Mouse heart metabolites after 11 Gy irradiation in saline-treated mice (negative ion mode)

The mice in this comparison received saline infusions, the control for an iron dextran regimen, before exposure to 11 Gy of caesium-137 gamma radiation split into two doses. Hearts were collected four days after irradiation and compared with those of non-irradiated, saline-treated mice. Metabolites were measured by reversed-phase LC-MS in negative ion mode.

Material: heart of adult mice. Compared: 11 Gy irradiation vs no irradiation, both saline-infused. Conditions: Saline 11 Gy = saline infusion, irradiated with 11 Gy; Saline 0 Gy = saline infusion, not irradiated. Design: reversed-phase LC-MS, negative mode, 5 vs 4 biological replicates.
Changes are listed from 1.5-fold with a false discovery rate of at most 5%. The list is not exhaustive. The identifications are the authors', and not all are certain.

Of 81 compounds compared, 4 were higher and 2 lower in “Saline 11 Gy” than in “Saline 0 Gy”.

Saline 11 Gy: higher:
Adenylosuccinic acid: 5.5×, 5/5 agree, q=0.04; CMP: 3.7×, 5/5 agree, q=0.01; IMP: 2.6×, 5/5 agree, q=0.01; N-Glycolylneuraminic acid: 2×, 5/5 agree, q=0.02.

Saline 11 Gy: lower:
Arabitol: 2.2×, 5/5 agree, q=0.02; Stearidonic acid: 2.1×, 5/5 agree, q=0.04.

Adenylosuccinic acid, IMP and CMP rise, pointing to changes in purine and pyrimidine nucleotide metabolism. N-Glycolylneuraminic acid, a sialic acid made by mice, also increases.